== PF3D7_1029500, Uncharacterized protein in Plasmodium falciparum ==

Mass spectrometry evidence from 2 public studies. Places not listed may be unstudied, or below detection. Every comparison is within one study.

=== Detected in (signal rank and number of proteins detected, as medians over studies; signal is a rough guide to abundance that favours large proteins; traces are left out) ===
• stage V gametocytes	no. 1500 of 2300 (1 study)

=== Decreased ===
• Plasmodium falciparum IGP2 gametocytes in cultured human red blood cells | DPL deletion vs wild type, day 6 | quantified only in WT day 6 (n=4)
• Plasmodium falciparum IGP2 gametocytes in cultured human red blood cells | DPL deletion vs wild type, day 12 | 1.7x (n=4)